**A0A480QWI4 Histone H1.4 in Sus scrofa**

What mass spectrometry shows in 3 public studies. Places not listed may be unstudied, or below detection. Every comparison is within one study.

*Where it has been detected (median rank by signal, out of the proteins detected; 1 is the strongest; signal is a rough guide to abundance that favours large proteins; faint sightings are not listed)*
pituitary gland | #380 of 6400 (1 study)
small intestine submucosa | #270 of 1300 (1 study)
vocal fold | #860 of 1600 (1 study)

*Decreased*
240 days vs 60 days of age, in backfat of Ningxiang barrow pigs: 1.5-fold (n=3)